== Bordetella pertussis BP2219 (Cell surface protein) ==

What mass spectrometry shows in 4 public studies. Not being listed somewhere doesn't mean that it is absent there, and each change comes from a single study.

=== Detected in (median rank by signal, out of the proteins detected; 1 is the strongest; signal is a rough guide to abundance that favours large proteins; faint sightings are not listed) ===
• cultured cells  no. 830 of 1500 (3 studies, 350 to 980)

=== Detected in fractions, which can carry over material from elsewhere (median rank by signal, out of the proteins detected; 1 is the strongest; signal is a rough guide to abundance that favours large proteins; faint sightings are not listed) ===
• cultured cells, culture medium  no. 85 of 710 (1 study)

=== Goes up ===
• hfq deletion vs wild type, both in iron-replete medium, in Bordetella pertussis Tohama I cultured in Steiner-Scholte medium: quantified only in hfq mutant iron-replete (n=4)
• hfq deletion vs wild type, both in iron-depleted medium, in Bordetella pertussis Tohama I cultured in Steiner-Scholte medium: 4.6-fold (n=4)
• JN1 rplN 5'-UTR mutant vs wild type, in Bordetella pertussis Tohama I bacterial cells grown in Stainer-Scholte medium: 1.6-fold (n=3)